**Oryctolagus cuniculus ACSS3 Propionate--CoA ligase**

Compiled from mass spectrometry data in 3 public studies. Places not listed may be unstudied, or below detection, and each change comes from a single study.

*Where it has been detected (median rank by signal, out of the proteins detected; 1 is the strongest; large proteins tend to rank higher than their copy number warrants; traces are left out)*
• liver [no. 580 of 970 (2 studies, 490 to 680)]
• liver (Oryctolagus cuniculus with Rabbit haemorrhagic disease virus) [no. 800 of 1200 (1 study)]
• heart left ventricle [no. 2800 of 4300 (1 study)]